# TG 20:4_44:10

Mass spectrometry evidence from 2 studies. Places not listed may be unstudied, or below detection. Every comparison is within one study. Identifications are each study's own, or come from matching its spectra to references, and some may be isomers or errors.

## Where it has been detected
  liver (Mus musculus) | 1 study
  liver tumor (Mus musculus) | 1 study

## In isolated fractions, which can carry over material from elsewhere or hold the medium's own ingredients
  SH-SY5Y cells, endolysosomes (Homo sapiens) | 1 study

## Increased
  hepatocellular carcinoma tumor tissue of adult male C57BL/6N mice vs liver of adult male C57BL/6N mice | tumor vs adjacent liver, high fat diet with diethylnitrosamine | 6.2-fold (n=4)